**ZMO1619 (GatB/YqeY domain-containing protein) in Zymomonas mobilis**

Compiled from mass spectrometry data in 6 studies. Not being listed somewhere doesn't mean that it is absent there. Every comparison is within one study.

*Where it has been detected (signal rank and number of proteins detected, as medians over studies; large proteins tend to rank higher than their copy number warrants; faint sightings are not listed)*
* cultured cells  no. 400 of 1500 (6 studies, 350 to 600)

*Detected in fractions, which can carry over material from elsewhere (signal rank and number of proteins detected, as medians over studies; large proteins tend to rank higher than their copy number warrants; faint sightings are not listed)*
* cultured cells, culture medium  no. 310 of 1200 (1 study)

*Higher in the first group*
* 50% hydrolysate vs minimal medium — Zymomonas mobilis ZM4 cultures grown anaerobically — 1.8-fold (n=3)
* 100% hydrolysate vs minimal medium — Zymomonas mobilis ZM4 cultures grown anaerobically — 2.1-fold (n=3)

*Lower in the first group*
* cellobiose-adapted growth vs glucose growth — cell pellets of Zymomonas mobilis ZM4 expressing Caulobacter crescentus glycosyl hydrolase GH3 — 2.2-fold (n=3)
* cellobiose-adapted growth vs glucose growth — extracellular fraction (culture supernatant) of Zymomonas mobilis ZM4 expressing Caulobacter crescentus glycosyl hydrolase GH3 — 2.2-fold (n=3)
* aerobic vs anaerobic growth, rich medium, growth phase — Zymomonas mobilis ZM4 cells grown in rich medium with glucose — 1.5-fold (n=3)
* minimal vs rich medium, anaerobic, growth phase — Zymomonas mobilis ZM4 cells grown in minimal medium with glucose vs Zymomonas mobilis ZM4 cells grown in rich medium with glucose — 1.8-fold (n=3)
* minimal vs rich medium, anaerobic, stationary phase — Zymomonas mobilis ZM4 cells grown in minimal medium with glucose vs Zymomonas mobilis ZM4 cells grown in rich medium with glucose — 1.8-fold (n=3)